FRK (Tyrosine-protein kinase FRK), Homo sapiens [P42685]

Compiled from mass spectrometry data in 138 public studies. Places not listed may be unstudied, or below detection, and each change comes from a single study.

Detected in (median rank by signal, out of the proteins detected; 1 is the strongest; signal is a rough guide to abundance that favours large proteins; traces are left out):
- urine: no. 860 of 1600 (4 studies, 200 to 1600)
- OPM-2 cells: no. 1900 of 8100 (1 study)
- KM12L4a cells: no. 1700 of 5600 (1 study)
- LP-1 cells: no. 2100 of 8100 (1 study)
- OE19 cells: no. 1400 of 3200 (1 study)
- kidney: no. 1900 of 6400 (1 study)
- LPS141 cells: no. 2000 of 6600 (1 study)
- melanoma cells: no. 2200 of 7400 (1 study)
- SK-MEL-2 cells: no. 2200 of 6600 (1 study)
- Huh7 cells (Homo sapiens with SARS coronavirus): no. 2200 of 6500 (1 study)
- BT-20 cells: no. 2500 of 8100 (1 study)
- ReN-derived astrocytes: no. 1400 of 2300 (1 study)
- Ramos cells: no. 2400 of 6800 (1 study)
- Huh7 cells (Homo sapiens with MERS coronavirus): no. 2400 of 6900 (1 study)
- T-REx-293 cells: no. 2900 of 8900 (1 study)
- iPSC-derived neurons: no. 2800 of 8200 (2 studies, 2400 to 3300)
- organotypic epidermis: no. 2600 of 6700 (1 study)
- liver spheroids: no. 2500 of 5900 (1 study)
- NCI-H2030 cells: no. 2600 of 6200 (1 study)
- intestinal organoid monolayers (Homo sapiens with microbial community): no. 2700 of 6300 (1 study)
- ovarian tumor: no. 3400 of 8900 (1 study)
- Huh7 cells: no. 3300 of 7900 (6 studies, 2300 to 3600)
- H441 cells: no. 3300 of 7700 (2 studies, 2900 to 3700)
- A549 cells: no. 3300 of 7700 (4 studies, 2500 to 5000)
- kidney tubulointerstitium: no. 3200 of 6800 (1 study)
- KM12C cells: no. 3200 of 6800 (1 study)
- liver: no. 3400 of 7500 (2 studies, 3400 to 3500)
- KM12 cells: no. 3300 of 6700 (1 study)
- Huh7 cells (Homo sapiens with Severe acute respiratory syndrome coronavirus 2): no. 3500 of 7600 (1 study)
- pancreas: no. 3200 of 6400 (2 studies, 2000 to 4500)
- prostate cancer cells: no. 3700 of 8400 (2 studies, 3700 to 3800)
- hepatocytes: no. 3000 of 5200 (2 studies, 2800 to 3100)
- skin organoid epidermis: no. 3500 of 7100 (1 study)
- nasal epithelium ALI culture: no. 2800 of 4300 (1 study)
- HEK293 cells: no. 4300 of 10000 (2 studies, 2000 to 6600)
- KM12SM cells: no. 3500 of 6700 (1 study)
- patient-derived tumoroids: no. 3600 of 6600 (1 study)
- A549 cells (Homo sapiens with Influenza A virus): no. 4200 of 8800 (2 studies, 3200 to 5100)
- transplanted colon organoids: no. 3700 of 6700 (1 study)
- pancreatic stroma: no. 3300 of 5300 (1 study)
- keratinocytes: no. 3000 of 4300 (1 study)
- MM.1S cells: no. 3400 of 5400 (1 study)
- MCF-7 cells: no. 3800 of 6900 (9 studies, middle half 2300 to 4700)
- induced pluripotent stem cells: no. 4100 of 8000 (2 studies, 3500 to 4800)
- AsPC-1 cells: no. 3800 of 6700 (1 study)
- HepG2 cells: no. 4200 of 8200 (5 studies, 2300 to 5400)
- HCT116 cells: no. 4300 of 8700 (3 studies, 3600 to 4500)
- gastric cancer cell lines: no. 4000 of 7500 (1 study)
- bronchoalveolar lavage fluid: no. 3200 of 4600 (1 study)
- LNCaP cells: no. 4100 of 7700 (2 studies, 3100 to 5200)
- esophagus: no. 3700 of 6000 (1 study)
- MDA-MB-231 cells: no. 3600 of 5700 (3 studies, 2700 to 4500)
- sperm: no. 3900 of 6800 (2 studies, 2300 to 5600)
- proximal tubular epithelial cells: no. 3800 of 6400 (1 study)
- kidney cortex: no. 3800 of 6200 (1 study)
- MDA-MB-468 cells: no. 4600 of 8800 (2 studies, 4400 to 4700)
- pancreatic islets: no. 3700 of 5800 (2 studies, 2800 to 4600)
- skin tumor: no. 4000 of 6500 (1 study)
- Caco-2 cells (Homo sapiens with Severe acute respiratory syndrome coronavirus 2): no. 3600 of 5200 (1 study)
- Hs 578T cells: no. 3700 of 5500 (1 study)
- exocrine pancreas: no. 4100 of 6700 (1 study)
- A549-ACE2 cells (Homo sapiens with Severe acute respiratory syndrome coronavirus 2): no. 4000 of 6300 (1 study)
- NCI-H660 cells: no. 5000 of 9500 (1 study)
- Merkel cell carcinoma xenograft tumor (Homo sapiens with Mus musculus): no. 5300 of 11000 (1 study)
- VCaP cells: no. 4100 of 6300 (2 studies, 3500 to 4700)
- Calu-3 cells (Homo sapiens with Severe acute respiratory syndrome coronavirus 2): no. 4500 of 7500 (2 studies, 4400 to 4600)
- A673 cells: no. 4200 of 6300 (1 study)
- A549-ACE2 cells: no. 4200 of 6300 (1 study)
- 293T cells (Homo sapiens with Severe acute respiratory syndrome coronavirus 2): no. 4700 of 7600 (1 study)
- HaCaT cells: no. 5100 of 9000 (2 studies, 5100 to 5200)
- SW620 cells: no. 4400 of 6500 (1 study)
- head and neck squamous cell carcinoma tumor: no. 5200 of 9200 (1 study)
- articular chondrocytes: no. 4700 of 7200 (1 study)
- 293T cells: no. 4800 of 7600 (1 study)
- HT-1080 cells: no. 5000 of 8200 (1 study)
- LS1034 cells: no. 5000 of 7900 (1 study)
- MCF10A cells: no. 5000 of 7800 (2 studies, 3900 to 6100)
- A431 cells: no. 5100 of 8000 (2 studies, 5000 to 5200)
- SU.86.86 cells: no. 5100 of 7900 (1 study)
- colorectal tumor: no. 5200 of 8000 (2 studies, 4000 to 6500)
- colon organoids: no. 5100 of 7500 (1 study)
- TT cells: no. 5600 of 8100 (1 study)
- lung: no. 6400 of 9800 (2 studies, 5300 to 7500)

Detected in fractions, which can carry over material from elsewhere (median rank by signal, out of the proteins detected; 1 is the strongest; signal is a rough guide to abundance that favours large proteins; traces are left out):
- urine, extracellular vesicles: no. 240 of 1500 (5 studies, 160 to 510)
- MCF10A cells, extracellular vesicles: no. 360 of 2100 (1 study)
- bronchial epithelial cells, mucus: no. 560 of 4000 (1 study)
- nasal epithelial cells, mucus: no. 570 of 4000 (1 study)
- amniotic fluid, extracellular vesicles: no. 550 of 3400 (3 studies, 420 to 1200)
- A549 cells, late endosomes (Homo sapiens with Influenza A virus): no. 2000 of 7200 (1 study)
- A549 cells, early endosomes (Homo sapiens with Influenza A virus): no. 2000 of 7400 (1 study)

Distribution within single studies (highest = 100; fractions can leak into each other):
- stomach cancer cell lines 100, upper aerodigestive tract cancer cell lines 87, liver cancer cell lines 80, large intestine cancer cell lines 69, down to endometrium cancer cell lines 31
- HCC70 cells 100, HCC1954 cells 64, HCC1937 cells 51, LCC2 cells 45, down to MCF7 cells 24
- MDA-MB-468 cells 100, HCC1937 cells 82, SUM185PE cells 64, HCC1599 cells 50, down to MDA-MB-453 cells 27
- Huh7 cells 100, HuH-1 cells 74, PLC/PRF/5 cells 72, Hep3B cells 69, down to HuH-6 cells 6
- Huh7 cells 100, HuH-1 cells 75, PLC/PRF/5 cells 72, Hep3B cells 69, down to Huh-6 cells 6

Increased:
- 22Rv1 prostate cancer cells vs benign RWPE-1 cells, both in MEM, in human 22Rv1 prostate cancer cells vs human RWPE-1 benign prostate epithelial cells: 1.6x (n=3)
- gefitinib (48 h) vs untreated, both with control siRNA, in human A431 epidermoid carcinoma cells: 1.7x (n=3)
- gefitinib (48 h) vs untreated, both with BCL6 siRNA, in human A431 epidermoid carcinoma cells: 1.5x (n=3)
- dexamethasone (1 µM, 48 h) vs untreated, in human A549 lung adenocarcinoma cells: 1.8x (n=4)
- term vs second trimester gestation, in extracellular vesicles isolated from human amniotic fluid: 2.1x (n=6)
- SARS-CoV-2 infection vs mock, both vehicle-treated, in primary normal human bronchial epithelial cells (NHBE) grown in culture: 4.9x (n=6)
- differentiated cells vs stem cells, in differentiated epithelial cells of human colon organoids grown in vitro vs stem cells of human colon organoids grown in vitro: 1.7x (n=3)
- neoplastic parenchyma vs histologically healthy acinar parenchyma, in microdissected parenchymal regions of pancreas from pancreatic ductal adenocarcinoma patients: 3x (n=9)
- PHD2 and GSTP1 double knockout vs control, in human HT29 colorectal cancer cells: 1.8x (n=3)
- Ngn2-induced neurons (18 days) vs hiPSCs, in human hiPSC-derived Ngn2-induced neurons vs human hiPSCs: 3.2x (n=2)
- iPSC-derived endothelial cells (day 21) vs undifferentiated iPSCs, in human iPSC-derived endothelial cells vs human induced pluripotent stem cells: 3.1x (n=3)
- day 17 of differentiation vs day 0, in human induced pluripotent stem cells differentiated into keratinocytes in culture: quantified only in Day 17 (n=5)
- day 7 of neuronal differentiation vs undifferentiated iPSCs, in human KOLF2.1J iPSCs differentiated into neurons in culture: 2.1x (n=5)
- day 10 of neuronal differentiation vs undifferentiated iPSCs, in human KOLF2.1J iPSCs differentiated into neurons in culture: 2.3x (n=5)
- day 14 of neuronal differentiation vs undifferentiated iPSCs, in human KOLF2.1J iPSCs differentiated into neurons in culture: 2.5x (n=5)
- day 21 of neuronal differentiation vs undifferentiated iPSCs, in human KOLF2.1J iPSCs differentiated into neurons in culture: 2.6x (n=5)
- day 28 of neuronal differentiation vs undifferentiated iPSCs, in human KOLF2.1J iPSCs differentiated into neurons in culture: 2.6x (n=5)
- HSV-1 (MOI 1, 5 days) vs mock infection, in human iPSC-derived (KOLF2.1J) neurons differentiated for 21 days: 1.7x (n=3)
- day 17 of differentiation vs day 0 iPSCs, in human Ff-I01 iPSCs differentiated into hepatocyte-like cells in 2D culture: 4.2x (n=2)
- day 21 of differentiation vs day 0 iPSCs, in human Ff-I01 iPSCs differentiated into hepatocyte-like cells in 2D culture: 3.8x (n=3)
- hepatocellular carcinoma tumor vs adjacent non-tumor tissue, in liver tissue from patients with hepatocellular carcinoma: 1.8x (n=124)
- palbociclib (7 days) vs DMSO, in serum-containing medium, in human MDA-MB-231 breast cancer cells: 1.9x (n=2)
- palbociclib (7 days) vs DMSO, serum-free medium for the last 24 h, in human MDA-MB-231 breast cancer cells: 1.4x (n=3)
- 500 nM brequinar (7 days) vs DMSO, in human PaTu-8902 pancreatic cancer cells: 2.1x (n=3)
- 5 uM brequinar (7 days) vs DMSO, in human PaTu-8902 pancreatic cancer cells: 2.4x (n=3)
- PC3 prostate cancer cells vs benign RWPE-1 cells, both in MEM, in human PC3 prostate cancer cells vs human RWPE-1 benign prostate epithelial cells: 1.6x (n=3)
- signet ring carcinoma cells vs non-cancerous epithelial cells, in laser-microdissected cells from formalin-fixed prostate tissue of a patient with signet ring cell carcinoma: 3.3x (n=3)
- ZNF217 knockout vs wild type, in human RC-K8 lymphoma cell clones: 2.2x (n=4)
- hypoxia vs normoxia, both at pH 6.4, in human SW1222 colorectal cancer cells: 1.6x (n=3)
- 2% DMSO vs N2B27 medium without DMSO, in human naive pluripotent stem cells differentiated in 2D culture toward trophectoderm: 2.7x
- 1 nM R1881 for 28 h vs DMSO, in human VCaP prostate cancer cells after 2 days in hormone-deprived medium: 2.3x (n=3)

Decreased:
- SARS-CoV-2 infection (24 h) vs mock, in human Calu-3 cells: 1.3x (n=3)
- gefitinib-resistant HCC827/GR vs parental HCC827, in human HCC827 lung adenocarcinoma cells: 1.8x (n=3)
- passage 0 vs day 17 of differentiation, in human induced pluripotent stem cells differentiated into keratinocytes in culture: 2.2x (n=5)
- STARD7 shRNA knockdown vs control shRNA, in human MCF7 breast cancer cells: 1.6x (n=3)
- recipients 4 weeks after transplantation vs donors before transplantation, in urine of people in living kidney transplantation: 1.9x (n=23)
- recipients 1 year after transplantation vs donors before transplantation, in urine of people in living kidney transplantation: 2.5x (n=4)

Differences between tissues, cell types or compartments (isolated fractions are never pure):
- milk fat globule membrane fraction vs intact milk fat globules, in washed milk fat globules from human breast milk: 2.5x higher (n=12)
- hepatic stellate cells vs hepatocytes, in Homo sapiens: quantified only in Hepatocytes (n=3)
- liver sinusoidal endothelial cells vs hepatocytes, in Homo sapiens: quantified only in Hepatocytes (n=3)

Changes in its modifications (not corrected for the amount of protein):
- S37 phosphorylation (P42685): MRTX1257 (24 h) vs DMSO, in human NCI-H358 lung cancer cells: 1.5x higher (n=4)
- S37 phosphorylation (P42685): cisplatin for 24 h vs untreated, V5 control cells, in human OVCAR5 ovarian cancer cells: 2.3x higher (n=4)
- S37 phosphorylation (P42685): cisplatin for 24 h vs untreated, V5-CT45 cells, in human OVCAR5 ovarian cancer cells: 1.8x higher (n=4)
- Y387 tyrosine phosphorylation (P42685): CSK inhibitor (120 min) vs DMSO, in human HBL1 B-cell lymphoma cells: 2x lower (n=3)
- Y387 phosphorylation (P42685): lapatinib (24 h) vs DMSO, in human OE19 oesophageal adenocarcinoma cells: 1.8x higher (n=3)
- Y387 phosphotyrosine (P42685): ETC-159 (56 h) vs vehicle, in orthotopic xenograft tumours of human HPAF-II pancreatic cancer cells in NSG mice: 2.3x higher (n=5)
- Y46 tyrosine phosphorylation (P42685): CSK inhibitor (120 min) vs DMSO, in human HBL1 B-cell lymphoma cells: 2.2x lower (n=3)
- Y46 phosphorylation (P42685): long-term estrogen-deprived (LTED) vs parental, both serum-starved and unstimulated, in human MCF7 breast cancer cells: 13x lower (n=3)
- Y46 phosphorylation (P42685): regorafenib, selumetinib, vemurafenib and GDC-0994 combination vs vehicle, in human SW620 colorectal carcinoma cells: 4.7x lower (n=2)
- Y497 tyrosine phosphorylation (P42685): CSK inhibitor (15 min) vs DMSO, in human HBL1 B-cell lymphoma cells: 1.5x lower (n=3)
- Y497 tyrosine phosphorylation (P42685): CSK inhibitor (120 min) vs DMSO, in human HBL1 B-cell lymphoma cells: 2.6x lower (n=3)